## Dmel\CG9512 (GH11762p) in Drosophila melanogaster [Q9VY05]

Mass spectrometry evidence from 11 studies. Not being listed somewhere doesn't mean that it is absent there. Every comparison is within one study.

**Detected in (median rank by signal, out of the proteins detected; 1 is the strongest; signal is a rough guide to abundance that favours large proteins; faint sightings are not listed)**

• head  no. 230 of 5100 (2 studies, 190 to 270)
• whole body  no. 400 of 4300 (2 studies, 320 to 480)
• larva  no. 620 of 5100 (2 studies, 420 to 810)
• prepupa  no. 740 of 6900 (1 study)
• midgut  no. 760 of 2400 (1 study)
• flight muscle  no. 1200 of 2200 (1 study)
• female reproductive tract  no. 1100 of 1700 (1 study)

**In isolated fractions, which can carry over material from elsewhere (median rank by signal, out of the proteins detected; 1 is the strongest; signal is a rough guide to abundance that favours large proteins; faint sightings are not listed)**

• brain, mitochondria  no. 100 of 2000 (1 study)

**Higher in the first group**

• P. entomophila infection (6 h) vs uninfected — dissected guts of adult male Drosophila melanogaster — 1.6-fold (n=5)
• heterozygous atg2 mutation vs mtDNA mutator alone — whole third instar Drosophila melanogaster larvae — 1.9-fold (n=4)
• heterozygous dilp1 mutation vs mtDNA mutator alone — whole third instar Drosophila melanogaster larvae — 2-fold (n=4)

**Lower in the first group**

• salm knockdown vs wild type — indirect flight muscles of adult Drosophila melanogaster — 1.7-fold (n=2)

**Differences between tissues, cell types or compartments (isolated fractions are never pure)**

• jump muscle vs flight muscle — Drosophila melanogaster — 2.3-fold lower (n=2)